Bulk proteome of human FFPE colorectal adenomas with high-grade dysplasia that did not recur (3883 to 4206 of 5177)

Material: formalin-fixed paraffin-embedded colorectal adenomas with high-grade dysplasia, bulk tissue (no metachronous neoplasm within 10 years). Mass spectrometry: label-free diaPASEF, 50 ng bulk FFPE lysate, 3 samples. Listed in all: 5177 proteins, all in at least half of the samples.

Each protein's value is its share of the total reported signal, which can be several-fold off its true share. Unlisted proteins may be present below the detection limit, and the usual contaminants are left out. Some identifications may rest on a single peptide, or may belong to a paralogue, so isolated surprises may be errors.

gene_name,accession,description,share (ppm)
LETMD1,Q6P1Q0,LETM1 domain-containing protein 1,24
PTPRE,P23469,Receptor-type tyrosine-protein phosphatase epsilon,24
PAPOLA,G3XAH6,Poly(A) polymerase,24
MNDA,P41218,Myeloid cell nuclear differentiation antigen,24
IGKV4-1,P06312,Immunoglobulin kappa variable 4-1,24
GLI2,P10070,Zinc finger protein GLI2,24
PPFIBP2,Q8ND30,Liprin-beta-2,24
FIBP,O43427,Acidic fibroblast growth factor intracellular-binding protein,24
MRPL16,Q9NX20,Large ribosomal subunit protein uL16m,24
ZNF185,O15231,Zinc finger protein 185,24
CHID1,Q9BWS9,Chitinase domain-containing protein 1,24
PLEKHF2,Q9H8W4,Pleckstrin homology domain-containing family F member 2,24
CYB5R2,Q6BCY4,NADH-cytochrome b5 reductase 2,24
PON2,Q15165,Serum paraoxonase/arylesterase 2,24
OXR1,Q8N573,Oxidation resistance protein 1,24
DUSP3,P51452,Dual specificity protein phosphatase 3,24
FAM83B,Q5T0W9,Protein FAM83B,24
PSMB5,P28074,Proteasome subunit beta type-5,24
MRPL55,Q7Z7F7,Large ribosomal subunit protein mL55,24
PPP6R1,Q9UPN7,Serine/threonine-protein phosphatase 6 regulatory subunit 1,24
NPEPL1,Q8NDH3,Probable aminopeptidase NPEPL1,24
ARHGEF6,Q15052,Rho guanine nucleotide exchange factor 6,24
DTNBP1,Q96EV8,Dysbindin,24
TMEM119,Q4V9L6,Transmembrane protein 119,24
ERAL1,O75616,"GTPase Era, mitochondrial",24
GLRX5,Q86SX6,"Glutaredoxin-related protein 5, mitochondrial",24
INSR,P06213,Insulin receptor,24
PPP3CB,P16298,Serine/threonine-protein phosphatase 2B catalytic subunit beta isoform,24
WDR91,A4D1P6,WD repeat-containing protein 91,24
TSEN34,Q9BSV6,tRNA-splicing endonuclease subunit Sen34,24
GSTT1,P30711,Glutathione S-transferase theta-1,24
DNAJA2,O60884,DnaJ homolog subfamily A member 2,24
IDI1,Q13907,Isopentenyl-diphosphate Delta-isomerase 1,24
TBC1D23,Q9NUY8,TBC1 domain family member 23,24
PSMC3IP,Q9P2W1,Homologous-pairing protein 2 homolog,24
ABO,A0A087X009,"ABO, alpha 1-3-N-acetylgalactosaminyltransferase and alpha 1-3-galactosyltransferase",24
RCOR3,Q9P2K3,REST corepressor 3,24
STAMBPL1,Q96FJ0,AMSH-like protease,24
BCKDK,O14874,Branched-chain alpha-ketoacid dehydrogenase kinase,24
FBXL8,Q96CD0,F-box/LRR-repeat protein 8,24
TMTC3,Q6ZXV5,Protein O-mannosyl-transferase TMTC3,24
WFS1,O76024,Wolframin,24
GFM2,Q969S9,"Ribosome-releasing factor 2, mitochondrial",24
MBOAT2,Q6ZWT7,Membrane-bound glycerophospholipid O-acyltransferase 2,24
NAA25,Q14CX7,"N-alpha-acetyltransferase 25, NatB auxiliary subunit",24
DHX16,O60231,Pre-mRNA-splicing factor ATP-dependent RNA helicase DHX16,24
CDH3,P22223,Cadherin-3,24
TRUB1,Q8WWH5,Pseudouridylate synthase TRUB1,24
HDAC6,Q9UBN7,Protein deacetylase HDAC6,24
GPAA1,O43292,GPI-anchor transamidase component GPAA1,24
FABP6,P51161,Gastrotropin,24
ALOX15,P16050,Polyunsaturated fatty acid lipoxygenase ALOX15,24
POLE4,Q9NR33,DNA polymerase epsilon subunit 4,23
UBA7,P41226,Ubiquitin-like modifier-activating enzyme 7,23
A1BG,P04217,Alpha-1B-glycoprotein,23
MAP3K6,O95382,Mitogen-activated protein kinase kinase kinase 6,23
CDC42BPB,Q9Y5S2,Serine/threonine-protein kinase MRCK beta,23
TMEM192,Q8IY95,Transmembrane protein 192,23
RCOR1,Q9UKL0,REST corepressor 1,23
CNOT3,O75175,CCR4-NOT transcription complex subunit 3,23
JPH1,Q9HDC5,Junctophilin-1,23
CDC42,P60953,Cell division control protein 42 homolog,23
TMEM51,Q9NW97,Transmembrane protein 51,23
MX2,P20592,Interferon-induced GTP-binding protein Mx2,23
RIC8A,Q9NPQ8,Chaperone Ric-8A,23
NMD3,Q96D46,60S ribosomal export protein NMD3,23
MTHFD2,P13995,"Bifunctional methylenetetrahydrofolate dehydrogenase/cyclohydrolase, mitochondrial",23
MANSC1,Q9H8J5,MANSC domain-containing protein 1,23
TBC1D15,Q8TC07,TBC1 domain family member 15,23
POLR2J,F6S314,,23
DDR1,Q08345,Epithelial discoidin domain-containing receptor 1,23
PLXNA2,O75051,Plexin-A2,23
TMEM214,Q6NUQ4,Transmembrane protein 214,23
BAG3,O95817,BAG family molecular chaperone regulator 3,23
PRAF2,O60831,PRA1 family protein 2,23
DYNC1LI1,Q9Y6G9,Cytoplasmic dynein 1 light intermediate chain 1,23
PRKACB,P22694,cAMP-dependent protein kinase catalytic subunit beta,23
PDP1,Q9P0J1,"[Pyruvate dehydrogenase [acetyl-transferring]]-phosphatase 1, mitochondrial",23
HYPK,Q9NX55,Huntingtin-interacting protein K,23
LAMA3,Q16787,Laminin subunit alpha-3,23
GATD1,H0YF25,Glutamine amidotransferase-like class 1 domain-containing protein 1,23
PRKG1,Q13976,cGMP-dependent protein kinase 1,23
USP11,G5E9A6,Ubiquitin carboxyl-terminal hydrolase,23
CHCHD1,Q96BP2,Small ribosomal subunit protein mS37,23
HNF4A,P41235,Hepatocyte nuclear factor 4-alpha,23
MTA1,Q13330,Metastasis-associated protein MTA1,23
KIF14,Q15058,Kinesin-like protein KIF14,23
PTGR2,Q8N8N7,Prostaglandin reductase 2,23
IFT27,Q9BW83,Intraflagellar transport protein 27 homolog,23
PCM1,Q15154,Pericentriolar material 1 protein,23
DEF6,Q9H4E7,Differentially expressed in FDCP 6 homolog,23
ITPR2,Q14571,"Inositol 1,4,5-trisphosphate-gated calcium channel ITPR2",23
F13A1,P00488,Coagulation factor XIII A chain,23
CTTNBP2NL,Q9P2B4,CTTNBP2 N-terminal-like protein,23
DOHH,Q9BU89,Deoxyhypusine hydroxylase,23
RP2,O75695,Protein XRP2,23
SDCBP,O00560,Syntenin-1,23
LPXN,O60711,Leupaxin,23
DDX24,Q9GZR7,ATP-dependent RNA helicase DDX24,23
ATP6V1F,Q16864,V-type proton ATPase subunit F,23
EML3,Q32P44,Echinoderm microtubule-associated protein-like 3,23
VARS2,B4E0K6,"Valine--tRNA ligase, mitochondrial",23
SDE2,Q6IQ49,Splicing regulator SDE2,23
SNX18,Q96RF0,Sorting nexin-18,23
NOL6,Q9H6R4,Nucleolar protein 6,23
ARMT1,Q9H993,Damage-control phosphatase ARMT1,23
GRB7,Q14451,Growth factor receptor-bound protein 7,23
SUMF1,Q8NBK3,Formylglycine-generating enzyme,23
RRM1,P23921,Ribonucleoside-diphosphate reductase large subunit,23
EMC3,Q9P0I2,ER membrane protein complex subunit 3,23
ADGRE5,P48960,Adhesion G protein-coupled receptor E5,23
UBE4A,Q14139,Ubiquitin conjugation factor E4 A,23
BTD,P43251,Biotinidase,23
SELENOT,P62341,Thioredoxin reductase-like selenoprotein T,23
RPS15,A0A0B4J2B4,40S ribosomal protein S15,23
SPG21,Q9NZD8,Maspardin,23
PQBP1,O60828,Polyglutamine-binding protein 1,23
SH3BGRL2,Q9UJC5,SH3 domain-binding glutamic acid-rich-like protein 2,23
BAD,Q92934,Bcl2-associated agonist of cell death,22
CNOT9,Q92600,CCR4-NOT transcription complex subunit 9,22
CDK12,Q9NYV4,Cyclin-dependent kinase 12,22
CFH,P08603,Complement factor H,22
AGTRAP,Q6RW13,Type-1 angiotensin II receptor-associated protein,22
SERPIND1,P05546,Heparin cofactor 2,22
CDC23,Q9UJX2,Cell division cycle protein 23 homolog,22
GATAD2B,Q8WXI9,Transcriptional repressor p66-beta,22
TTC39B,Q5VTQ0,Tetratricopeptide repeat protein 39B,22
STEAP3,Q658P3,Metalloreductase STEAP3,22
FBXO31,Q5XUX0,F-box only protein 31,22
C17orf75,Q9HAS0,Protein Njmu-R1,22
TMEM209,Q96SK2,Transmembrane protein 209,22
ARFGAP1,Q8N6T3,ADP-ribosylation factor GTPase-activating protein 1,22
SPATS2,Q86XZ4,Spermatogenesis-associated serine-rich protein 2,22
RAB22A,Q9UL26,Ras-related protein Rab-22A,22
SH2D4A,Q9H788,SH2 domain-containing protein 4A,22
SP100,P23497,Nuclear autoantigen Sp-100,22
PIK3C2B,O00750,Phosphatidylinositol 4-phosphate 3-kinase C2 domain-containing subunit beta,22
ZFP91,Q96JP5,E3 ubiquitin-protein ligase ZFP91,22
AHSG,P02765,Alpha-2-HS-glycoprotein,22
PAAF1,Q9BRP4,Proteasomal ATPase-associated factor 1,22
PPP5C,P53041,Serine/threonine-protein phosphatase 5,22
STXBP1,P61764,Syntaxin-binding protein 1,22
LTV1,Q96GA3,Protein LTV1 homolog,22
CARD19,Q96LW7,Caspase recruitment domain-containing protein 19,22
TMEM70,Q9BUB7,"Transmembrane protein 70, mitochondrial",22
TIMM10B,Q9Y5J6,Mitochondrial import inner membrane translocase subunit Tim10 B,22
PLEKHF1,Q96S99,Pleckstrin homology domain-containing family F member 1,22
CRNKL1,Q9BZJ0,Crooked neck-like protein 1,22
AGO1,Q9UL18,Protein argonaute-1,22
BCL10,O95999,B-cell lymphoma/leukemia 10,22
NOA1,Q8NC60,Nitric oxide-associated protein 1,22
NUP58,Q5JRG1,Nucleoporin 58,22
APOOL,Q6UXV4,MICOS complex subunit MIC27,22
PLEKHO2,Q8TD55,Pleckstrin homology domain-containing family O member 2,22
TET3,O43151,Methylcytosine dioxygenase TET3,22
L1RE1,Q9UN81,LINE-1 retrotransposable element ORF1 protein,22
ELMO3,Q96BJ8,Engulfment and cell motility protein 3,22
UHRF1,Q96T88,E3 ubiquitin-protein ligase UHRF1,22
CENPB,P07199,Major centromere autoantigen B,22
CAPN7,Q9Y6W3,Calpain-7,22
ACSL3,O95573,Fatty acid CoA ligase Acsl3,22
ITGB2,D3DSM0,Integrin beta,22
STK10,O94804,Serine/threonine-protein kinase 10,22
RFC3,P40938,Replication factor C subunit 3,22
VSIG2,Q96IQ7,V-set and immunoglobulin domain-containing protein 2,22
ZG16,O60844,Zymogen granule membrane protein 16,22
RANBP9,Q96S59,Ran-binding protein 9,22
PPIP5K2,A0A087WZV0,Inositol hexakisphosphate and diphosphoinositol-pentakisphosphate kinase,22
GRAMD4,Q6IC98,GRAM domain-containing protein 4,22
ARID3A,Q99856,AT-rich interactive domain-containing protein 3A,22
TMLHE,Q9NVH6,"Trimethyllysine dioxygenase, mitochondrial",22
BAZ2A,Q9UIF9,Bromodomain adjacent to zinc finger domain protein 2A,22
F9,P00740,Coagulation factor IX,22
TRIP4,Q15650,Activating signal cointegrator 1,22
FGD4,F8VWL3,"FYVE, RhoGEF and PH domain containing 4",22
ENPP4,Q9Y6X5,Bis(5'-adenosyl)-triphosphatase ENPP4,22
IWS1,Q96ST2,Protein IWS1 homolog,22
PSME4,Q14997,Proteasome activator complex subunit 4,22
SMARCA4,Q9HBD4,SMARCA4 isoform 2,22
ZZEF1,O43149,Zinc finger ZZ-type and EF-hand domain-containing protein 1,22
THOC5,Q13769,THO complex subunit 5,22
GEMIN5,Q8TEQ6,Gem-associated protein 5,22
TMCO1,Q9UM00,Calcium load-activated calcium channel,22
MINK1,Q8N4C8,Misshapen-like kinase 1,22
MTIF3,Q9H2K0,"Translation initiation factor IF-3, mitochondrial",22
POLR1B,Q9H9Y6,DNA-directed RNA polymerase I subunit RPA2,22
ARHGAP45,Q92619,Rho GTPase-activating protein 45,22
CRACDL,Q6NV74,CRACD-like protein,22
LPCAT4,Q643R3,Lysophospholipid acyltransferase LPCAT4,22
RASAL1,O95294,RasGAP-activating-like protein 1,22
WASH3P,C4AMC7,Putative WAS protein family homolog 3,22
ARID1B,Q8NFD5,AT-rich interactive domain-containing protein 1B,22
CD55,P08174,Complement decay-accelerating factor,21
NT5E,P21589,5'-nucleotidase,21
TTC13,Q8NBP0,Tetratricopeptide repeat protein 13,21
RELCH,Q9P260,RAB11-binding protein RELCH,21
STAT5B,P51692,Signal transducer and activator of transcription 5B,21
CA8,P35219,Carbonic anhydrase-related protein,21
PARP12,Q9H0J9,Protein mono-ADP-ribosyltransferase PARP12,21
GRK6,P43250,G protein-coupled receptor kinase 6,21
PRUNE1,Q86TP1,Exopolyphosphatase PRUNE1,21
FAAH,O00519,Fatty-acid amide hydrolase 1,21
CREBBP,Q92793,CREB-binding protein,21
ICAM3,P32942,Intercellular adhesion molecule 3,21
PIK3C2A,O00443,Phosphatidylinositol 4-phosphate 3-kinase C2 domain-containing subunit alpha,21
STBD1,O95210,Starch-binding domain-containing protein 1,21
BCL3,P20749,B-cell lymphoma 3 protein,21
SRP19,P09132,Signal recognition particle 19 kDa protein,21
SRPK2,P78362,SRSF protein kinase 2,21
CLDN12,P56749,Claudin-12,21
UBQLN2,Q9UHD9,Ubiquilin-2,21
CBLL1,Q75N03,E3 ubiquitin-protein ligase Hakai,21
C1orf174,Q8IYL3,UPF0688 protein C1orf174,21
PPP1R18,Q6NYC8,Phostensin,21
FCSK,Q8N0W3,L-fucose kinase,21
LRWD1,Q9UFC0,Leucine-rich repeat and WD repeat-containing protein 1,21
SHF,H0YLW6,Src homology 2 domain containing F,21
DDX55,Q8NHQ9,ATP-dependent RNA helicase DDX55,21
ANP32E,Q9BTT0,Acidic leucine-rich nuclear phosphoprotein 32 family member E,21
RPS6KA5,O75582,Ribosomal protein S6 kinase alpha-5,21
MORF4L1,B3KTM8,Mortality factor 4-like protein 1,21
SBF1,O95248,Myotubularin-related protein 5,21
DHTKD1,Q96HY7,2-oxoadipate dehydrogenase complex component E1,21
SCAF8,A0A0A0MT33,SR-related CTD associated factor 8,21
IPO8,O15397,Importin-8,21
VRK1,Q99986,Serine/threonine-protein kinase VRK1,21
SAA2,P0DJI9,Serum amyloid A-2 protein,21
PIN1,Q13526,Peptidyl-prolyl cis-trans isomerase NIMA-interacting 1,21
ALG3,Q92685,"Dol-P-Man:Man(5)GlcNAc(2)-PP-Dol alpha-1,3-mannosyltransferase",21
BRCC3,X6RJS7,Lys-63-specific deubiquitinase,21
CPNE2,Q96FN4,Copine-2,21
RAB32,Q13637,Ras-related protein Rab-32,21
EXPH5,Q8NEV8,Exophilin-5,21
LDAH,Q9H6V9,Lipid droplet-associated hydrolase,21
GTPBP10,A4D1E9,GTP-binding protein 10,21
EHMT2,Q96KQ7,Histone-lysine N-methyltransferase EHMT2,21
COA7,Q96BR5,Cytochrome c oxidase assembly factor 7,21
DPF2,Q92785,Zinc finger protein ubi-d4,21
HOOK2,Q96ED9,Protein Hook homolog 2,21
SNX7,Q9UNH6,Sorting nexin-7,21
DEPTOR,Q8TB45,DEP domain-containing mTOR-interacting protein,21
ARAP1,Q96P48,"Arf-GAP with Rho-GAP domain, ANK repeat and PH domain-containing protein 1",21
USP19,O94966,Ubiquitin carboxyl-terminal hydrolase 19,21
TBC1D8B,Q0IIM8,TBC1 domain family member 8B,21
NRBP1,Q9UHY1,Nuclear receptor-binding protein,21
CA12,O43570,Carbonic anhydrase 12,21
ABCB6,Q9NP58,ATP-binding cassette sub-family B member 6,21
TSPAN15,O95858,Tetraspanin-15,21
GOLGA7,Q7Z5G4,Golgin subfamily A member 7,21
SPTLC2,O15270,Serine palmitoyltransferase 2,21
C8orf82,H0YF29,Chromosome 8 open reading frame 82,21
ZKSCAN1,P17029,Zinc finger protein with KRAB and SCAN domains 1,21
PTRH2,Q9Y3E5,"Peptidyl-tRNA hydrolase 2, mitochondrial",21
POLR2M,Q6EEV4,"DNA-directed RNA polymerase II subunit GRINL1A, isoforms 4/5",21
VPS33A,Q96AX1,Vacuolar protein sorting-associated protein 33A,21
SLC16A3,O15427,Monocarboxylate transporter 4,21
IDUA,P35475,Alpha-L-iduronidase,21
GPALPP1,Q8IXQ4,GPALPP motifs-containing protein 1,21
CDK5,Q00535,Cyclin-dependent kinase 5,21
IKBIP,Q70UQ0,Inhibitor of nuclear factor kappa-B kinase-interacting protein,21
RDH10,Q8IZV5,Retinol dehydrogenase 10,21
CDC16,Q13042,Cell division cycle protein 16 homolog,21
LYRM7,Q5U5X0,Complex III assembly factor LYRM7,21
NOSIP,A0A075B6F9,Nitric oxide synthase-interacting protein,21
CHMP7,Q8WUX9,Charged multivesicular body protein 7,21
PANK4,Q9NVE7,4'-phosphopantetheine phosphatase,21
LENG9,Q96B70,Leukocyte receptor cluster member 9,21
SNX15,Q9NRS6,Sorting nexin-15,20
TXLNG,Q9NUQ3,Gamma-taxilin,20
HLA-DQA1,P01909,"HLA class II histocompatibility antigen, DQ alpha 1 chain",20
CDK2,P24941,Cyclin-dependent kinase 2,20
POFUT1,Q9H488,GDP-fucose protein O-fucosyltransferase 1,20
CEACAM1,P13688,Cell adhesion molecule CEACAM1,20
OXNAD1,Q96HP4,Oxidoreductase NAD-binding domain-containing protein 1,20
CPAP,Q9HC77,Centrosomal P4.1-associated protein,20
OSBPL10,Q9BXB5,Oxysterol-binding protein-related protein 10,20
RAC2,P15153,Ras-related C3 botulinum toxin substrate 2,20
CWF19L1,Q69YN2,CWF19-like protein 1,20
NRAS,P01111,GTPase NRas,20
COPS7A,Q9UBW8,COP9 signalosome complex subunit 7a,20
TCIRG1,Q13488,V-type proton ATPase 116 kDa subunit a 3,20
AKR1B10,O60218,Aldo-keto reductase family 1 member B10,20
DENND2D,Q9H6A0,DENN domain-containing protein 2D,20
RBPJ,Q06330,Recombining binding protein suppressor of hairless,20
COX19,Q49B96,Cytochrome c oxidase assembly protein COX19,20
UFSP2,Q9NUQ7,Ufm1-specific protease 2,20
ATPAF2,Q8N5M1,ATP synthase mitochondrial F1 complex assembly factor 2,20
SDF4,Q9BRK5,45 kDa calcium-binding protein,20
RAB13,P51153,Ras-related protein Rab-13,20
EPHB4,P54760,Ephrin type-B receptor 4,20
MAPKAPK2,P49137,MAP kinase-activated protein kinase 2,20
HOMEZ,Q8IX15,Homeobox and leucine zipper protein Homez,20
CDKAL1,Q5VV42,Threonylcarbamoyladenosine tRNA methylthiotransferase,20
CFAP20,Q9Y6A4,Cilia- and flagella-associated protein 20,20
PPP6R2,O75170,Serine/threonine-protein phosphatase 6 regulatory subunit 2,20
LPCAT1,Q8NF37,Lysophosphatidylcholine acyltransferase 1,20
RELN,P78509,Reelin,20
QRICH1,Q2TAL8,Transcriptional regulator QRICH1,20
ANO10,Q9NW15,Anoctamin-10,20
ZNRD2,O60232,Protein ZNRD2,20
CARNMT1,Q8N4J0,Carnosine N-methyltransferase,20
CLPTM1,O96005,Putative lipid scramblase CLPTM1,20
SETD7,Q8WTS6,Histone-lysine N-methyltransferase SETD7,20
CHMP6,I3L4A1,Charged multivesicular body protein 6,20
TCAF1,Q9Y4C2,TRPM8 channel-associated factor 1,20
CDS2,O95674,Phosphatidate cytidylyltransferase 2,20
DAB2,P98082,Disabled homolog 2,20
CD58,P19256,Lymphocyte function-associated antigen 3,20
STRN4,Q9NRL3,Striatin-4,20
CHGA,P10645,Chromogranin-A,20
PURB,Q96QR8,Transcriptional regulator protein Pur-beta,20
CIAO3,Q9H6Q4,Cytosolic iron-sulfur assembly component 3,20
TRAPPC9,Q96Q05,Trafficking protein particle complex subunit 9,20
GGA1,Q9UJY5,ADP-ribosylation factor-binding protein GGA1,20
MINDY1,Q8N5J2,Ubiquitin carboxyl-terminal hydrolase MINDY-1,20
CAB39,Q9Y376,Calcium-binding protein 39,20
DHX37,Q8IY37,Probable ATP-dependent RNA helicase DHX37,20
PEX1,O43933,Peroxisomal ATPase PEX1,20
ZNF592,Q92610,Zinc finger protein 592,20
SELENOO,Q9BVL4,"Protein adenylyltransferase SelO, mitochondrial",20
RASA1,P20936,Ras GTPase-activating protein 1,20
S100A16,Q96FQ6,Protein S100-A16,20
ANKRD9,Q96BM1,Ankyrin repeat domain-containing protein 9,20
PDSS2,Q86YH6,All trans-polyprenyl-diphosphate synthase PDSS2,20